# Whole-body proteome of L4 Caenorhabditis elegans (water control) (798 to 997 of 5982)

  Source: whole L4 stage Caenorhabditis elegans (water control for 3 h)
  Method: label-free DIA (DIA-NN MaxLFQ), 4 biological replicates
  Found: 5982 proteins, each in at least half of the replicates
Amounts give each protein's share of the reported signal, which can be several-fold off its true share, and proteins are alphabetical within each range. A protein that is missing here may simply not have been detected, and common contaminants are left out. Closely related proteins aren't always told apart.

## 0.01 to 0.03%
AC3.5 (Aminopeptidase-like protein AC3.5); aprt-1 (Adenine phosphoribosyltransferase); B0250.5 (Probable 3-hydroxyisobutyrate dehydrogenase, mitochondrial); bre-1 (GDP-mannose 4,6 dehydratase 1); C01B10.11; C01B4.9a (MFS domain-containing protein); C01G10.8 (Aha1_N domain-containing protein); C09H10.3 (NADH dehydrogenase [ubiquinone] flavoprotein 1, mitochondrial); C16H3.2 (Galectin); C17G1.3a (UDP-glucuronosyltransferase); C17G10.8 (SCP2 domain-containing protein); C18B2.5a; C24A3.2a; C24F3.1a (Translocating chain-associated membrane protein); C27H6.8 (MYG1 protein C27H6.8); C29H12.2 (TPT domain-containing protein); C30F12.7 (Isocitrate dehydrogenase); C30G12.2; C31E10.7 (Cytochrome b5 heme-binding domain-containing protein); C37C3.2 (Eukaryotic translation initiation factor 5); C42D4.1 (DUF148 domain-containing protein); C46G7.2; C56G2.1d (Tudor domain-containing protein).
cand-1 (Cullin-associated NEDD8-dissociated protein 1); cap-1 (F-actin-capping protein subunit alpha); cchl-1 (Probable holocytochrome-c-type synthase); col-90 (Putative cuticle collagen 90); cra-1 (N-terminal acetyltransferase B complex subunit NAA25 homolog); ctsa-1.2 (Serine carboxypeptidase ctsa-1.2); dhs-3 (Protein dhs-3); dlg-1 (Disks large homolog 1); dyn-1 (Dynamin); E04F6.3; egl-4 (cGMP-dependent protein kinase egl-4); F09G2.9; F10E7.5 (Ribosome assembly factor mrt4); F18H3.3a (Polyadenylate-binding protein); F25D7.4; F26H9.6; F29G6.3f; F33H2.3 (Acidic leucine-rich nuclear phosphoprotein 32-related protein 1); F35G2.2 (Isochorismatase domain-containing protein); F42A10.1; F45H10.3 (NADH dehydrogenase [ubiquinone] 1 alpha subcomplex subunit 7); F48E3.3; F52D1.1 (Gal_mutarotas_2 domain-containing protein).
F53A2.6a (eIF-4F 25 kDa subunit); F53F1.2 (Aldo_ket_red domain-containing protein); F54D5.7 (Probable glutaryl-CoA dehydrogenase, mitochondrial); F54D5.8 (J domain-containing protein); F57H12.6; F59A2.1a; F59A2.6a (GRIP domain-containing protein); famh-136 (FAM161 homolog famh-136); gly-8 (Probable N-acetylgalactosaminyltransferase 8); gpx-1 (Glutathione peroxidase 1); gsp-1 (Serine/threonine-protein phosphatase PP1-alpha); gsp-2 (Serine/threonine-protein phosphatase PP1-beta); gst-7 (Probable glutathione S-transferase 7); gstk-1 (Glutathione S-transferase kappa 1); gsy-1 (Glycogen [starch] synthase); gyf-1 (GYF domain-containing protein gyf-1); H19M22.2b; H34C03.2b (Ubiquitin carboxyl-terminal hydrolase); hars-1 (Histidine--tRNA ligase); heh-1 (Putative protein heh-1); hgo-1 (Homogentisate 1,2-dioxygenase); hil-5 (Histone H1.5); his-24 (Histone 24).
hrg-7 (Aspartic protease 10); ife-3 (Eukaryotic translation initiation factor 4E-3); ima-3 (Importin subunit alpha-3); K01D12.12 (glutathione S-transferase); K08F4.9; K09G1.1a (MARVEL domain-containing protein); K10D2.6 (NADPH--cytochrome P450 reductase); K11C4.3d (Spectrin beta chain); K12H4.7 (Putative serine protease K12H4.7); lam-2 (Laminin-like protein lam-2); larp-1 (La-related protein 1); lars-1 (Leucine--tRNA ligase); lbp-3 (Fatty acid-binding protein homolog 3); lbp-7 (Fatty acid-binding protein homolog 7); lpd-7 (Pescadillo homolog); lsm-4 (Probable U6 snRNA-associated Sm-like protein LSm4); lys-1 (Lysozyme-like protein 1); M01E11.4b; M02F4.8b; M03B6.2 (MFS domain-containing protein); M176.2 (Glutathione synthetase); M18.7a (FoP_duplication domain-containing protein); M57.2a (Geranylgeranyl transferase type-2 subunit alpha).
mars-1 (Methionine--tRNA ligase, cytoplasmic); mboa-6 (Lysophospholipid acyltransferase 5); mmcm-1 (Probable methylmalonyl-CoA mutase, mitochondrial); mrpl-44 (Large ribosomal subunit protein mL44); nduf-6 (Probable NADH dehydrogenase [ubiquinone] iron-sulfur protein 6, mitochondrial); nola-3 (Putative H/ACA ribonucleoprotein complex subunit 3); npp-15 (Nuclear pore complex protein 15); nra-2 (Nicalin); nrfl-1 (Na(+)/H(+) exchange regulatory cofactor-like protein nrfl-1); nst-1 (Guanine nucleotide-binding protein-like 3 homolog); nsun-1 (26S rRNA (cytosine-C(5))-methyltransferase nsun-1); pat-6 (Paralyzed arrest at two-fold protein 6); pfd-6 (Probable prefoldin subunit 6); pfk-1.1 (ATP-dependent 6-phosphofructokinase 1); pfn-3 (Profilin-3); pmt-1 (Phosphoethanolamine N-methyltransferase 1); ppm-1.G (Protein phosphatase ppm-1.G); ppm-2 (Probable protein phosphatase 2C T23F11.1); prp-19 (Pre-mRNA-processing factor 19); puf-12 (Pumilio domain-containing protein 12); R05C11.3 (Calcium-transporting ATPase); R05D3.6 (Putative ATP synthase subunit epsilon, mitochondrial); R05F9.12 (P-type domain-containing protein).
R12C12.1a (Glycine cleavage system P protein); R12E2.13; R12E2.3 (MPN domain-containing protein); R13H4.2a; R151.7 (HATPase_c domain-containing protein); rpn-12 (26S proteasome non-ATPase regulatory subunit 8); rpt-4 (Probable 26S proteasome regulatory subunit 10B); rrsr-1 (Ribosome biogenesis regulatory protein homolog); sel-9 (Suppressor/enhancer of lin-12 protein 9); slc-25a10 (Mitochondrial dicarboxylate carrier); snb-1 (Synaptobrevin-1); snr-1 (Small nuclear ribonucleoprotein Sm D3); snr-4 (Probable small nuclear ribonucleoprotein Sm D2); spcs-2 (Signal peptidase complex subunit 2); spl-1 (Sphingosine-1-phosphate lyase); sqv-4 (UDP-glucose 6-dehydrogenase); srpa-68 (Signal recognition particle subunit SRP68); stdh-1 (Putative steroid dehydrogenase 1); sur-5 (Acetoacetyl-CoA synthetase); T02D1.8 (DUF4440 domain-containing protein); T05H10.1 (Ubiquitin carboxyl-terminal hydrolase 47); T05H4.13a (Aldehyde dehydrogenase); T08B2.9a (Phenylalanine--tRNA ligase).
T09B4.5; T10H9.5a (ABC transmembrane type-1 domain-containing protein); T14G8.3; T19A6.2a (Nucleolar GTP-binding protein 2); T24H7.9 (GyrI-like domain-containing protein); T26C5.1; tag-225 (Putative metalloproteinase inhibitor tag-225); tdo-2 (Tryptophan 2,3-dioxygenase); tiar-1 (Cytotoxic granule-associated RNA binding protein tiar-1); tnc-2 (Troponin C, isoform 2); tni-1 (Troponin I 1); ubc-9 (SUMO-conjugating enzyme UBC9); umps-1 (Uridine 5'-monophosphate synthase); unc-22 (Twitchin); unc-89 (Muscle M-line assembly protein unc-89); VF13D12L.1 (Inositol-3-phosphate synthase); vha-6 (V-type proton ATPase 116 kDa subunit a 3); W01F3.3b; W03F8.5a; W04C9.1a; W04G3.3; W05H9.1b; W06H3.3a (CTP synthase).
W08F4.6; W09B6.1c (Acetyl-CoA carboxylase); wago-1 (Argonaute protein wago-1); Y113G7A.3 (Protein transport protein SEC23); Y23H5A.7b (Cysteinyl-tRNA synthetase); Y34B4A.9; Y38H6C.1a; Y46G5A.17 (Carnitine O-palmitoyltransferase); Y47D3A.21 (Density-regulated protein homolog); Y48E1B.10; Y48G10A.1 (S-formylglutathione hydrolase); Y48G8AL.5a (tRNA (cytosine(34)-C(5))-methyltransferase); Y48G9A.3 (TOG domain-containing protein); Y50D7A.4; Y53F4B.22a; Y54E10BR.5 (Signal peptidase complex catalytic subunit SEC11); Y54E5A.5; Y54F10BM.2 (Eukaryotic translation initiation factor 5B); Y55F3AR.2 (Thioredoxin domain-containing protein); Y57G11C.12; Y57G7A.10 (ER membrane protein complex subunit 2); Y62E10A.12a (U6 snRNA-associated Sm-like protein LSm3); Y66H1A.2a (Dolichol-phosphate mannosyltransferase subunit 1).
Y69A2AR.3 (NADH dehydrogenase [ubiquinone] flavoprotein 3, mitochondrial); Y71G12B.11a; Y71H10B.1a; Y73B6BL.24 (Putative acid phosphatase 6); Y76A2B.3 (Long-chain-fatty-acid--CoA ligase); Y7A5A.1 (FAD-binding PCMH-type domain-containing protein); Y94H6A.10; ZK1010.7 (Col_cuticle_N domain-containing protein); ZK1058.4 (Coiled-coil domain-containing protein 47); ZK1290.8; ZK1320.9 (Acetyl-CoA hydrolase); ZK1321.4c (PDZ domain-containing protein); ZK673.2 (Probable adenylate kinase isoenzyme ZK673.2); ZK686.3 (Probable dolichyl-diphosphooligosaccharide--protein glycosyltransferase subunit 3); ZK742.1a (Importin N-terminal domain-containing protein); ZK856.7.